Hydroxy-1-pyrroline-5-carboxylic acid

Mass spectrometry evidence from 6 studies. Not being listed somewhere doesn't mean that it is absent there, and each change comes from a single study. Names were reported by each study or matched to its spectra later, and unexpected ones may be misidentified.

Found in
multiple myeloma cells (Homo sapiens)  1 study
glioblastoma cells (Homo sapiens)  1 study
tumor-associated myeloid cells (Mus musculus)  1 study
bone marrow-derived macrophages (Mus musculus)  1 study
microglia (Mus musculus)  1 study
T cells (Mus musculus)  1 study

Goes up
E8I-Cre ATF4 transgene expression vs no-Cre control — CD3/CD28-activated OT-1 T cells from mouse splenocytes — 2.5x (n=4)

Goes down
radiation plus nanoparticle therapy vs radiation alone — Gr1-positive tumor-associated myeloid cells isolated by magnetic beads from brain tumors of glioma-bearing mice — 2.5x (n=3)